== At3g16190 (Probable inactive nicotinamidase At3g16190), Arabidopsis thaliana ==

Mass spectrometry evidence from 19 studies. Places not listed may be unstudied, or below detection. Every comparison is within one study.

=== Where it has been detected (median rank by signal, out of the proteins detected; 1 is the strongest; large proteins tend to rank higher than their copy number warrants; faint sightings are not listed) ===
  seed — #220 of 4600 (2 studies, 130 to 320)
  dry seed — #1100 of 2800 (1 study)
  leaf — #1600 of 3700 (1 study)
  seedling — #2300 of 6100 (5 studies, 1000 to 3100)
  shoot — #2400 of 5200 (2 studies, 1900 to 2900)
  root — #3500 of 6600 (5 studies, 2600 to 4900)
  whole plant — #3800 of 7700 (2 studies, 2600 to 5100)

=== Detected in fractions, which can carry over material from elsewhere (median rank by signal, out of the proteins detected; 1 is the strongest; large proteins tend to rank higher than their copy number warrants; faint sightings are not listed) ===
  seed, polysomes — #450 of 5300 (1 study)
  seed, monosomes — #730 of 6300 (1 study)
  hypocotyl, cytosol — #860 of 2900 (1 study)

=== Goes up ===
  Cvi-0 vs Col-0, imbibed seeds, monosomal fraction — seeds of Arabidopsis thaliana accession Cvi-0 vs seeds of Arabidopsis thaliana accession Col-0 — 5.5× (n=3)
  Cvi-0 vs Col-0, imbibed seeds, polysomal fraction — seeds of Arabidopsis thaliana accession Cvi-0 vs seeds of Arabidopsis thaliana accession Col-0 — 3.2× (n=3)
  carbon starvation vs control with carbon — Arabidopsis thaliana Col-0 plants — 1.7× (n=4)
  carbon starvation vs control with carbon, in atg5 knockout — Arabidopsis thaliana plants — 2.3× (n=4)
  nitrogen starvation vs control with nitrogen, in atg5 knockout — Arabidopsis thaliana plants — 1.6× (n=4)
  carbon starvation vs control with carbon, in atg7 knockout — Arabidopsis thaliana plants — 2.1× (n=4); this study has 3 more such comparisons

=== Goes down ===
  phosphate vs phosphate-starved — Arabidopsis thaliana suspension cell cultures — 1.6× (n=4)
  26 h vs 6 h after imbibition — seeds of Arabidopsis thaliana Col-0 — 1.6× (n=3)
  48 h vs 26 h after imbibition — seeds of Arabidopsis thaliana Col-0 — 2.8× (n=3)
  imbibed (48 h) vs freshly harvested seeds, polysomal fraction — seeds of Arabidopsis thaliana accession Col-0 — 9.6× (n=3)
  48 h white light vs 0 h (etiolated) — whole seedlings of Arabidopsis thaliana Col-0 grown 3 days in the dark — 1.8× (n=3)
  72 h white light vs 0 h (etiolated) — whole seedlings of Arabidopsis thaliana Col-0 grown 3 days in the dark — 2.6× (n=3)
  96 h white light vs 0 h (etiolated) — whole seedlings of Arabidopsis thaliana Col-0 grown 3 days in the dark — 3.1× (n=3)